## Hydroxycinnamoyltransferase 1 (HCT1) in Oryza sativa [Q0JBZ8]

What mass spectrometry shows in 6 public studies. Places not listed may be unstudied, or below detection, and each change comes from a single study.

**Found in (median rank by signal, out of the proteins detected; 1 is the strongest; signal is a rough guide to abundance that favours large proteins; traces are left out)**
- shoot | #2300 of 4300 (1 study)
- shoot (Oryza sativa with Rhizoctonia solani) | #2300 of 4300 (1 study)
- leaf | #3400 of 7500 (5 studies, 1800 to 6500)
- seed | #4000 of 6000 (1 study)

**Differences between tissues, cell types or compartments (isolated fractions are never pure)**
- seed vs leaf — Oryza sativa — 2.1x lower (n=3)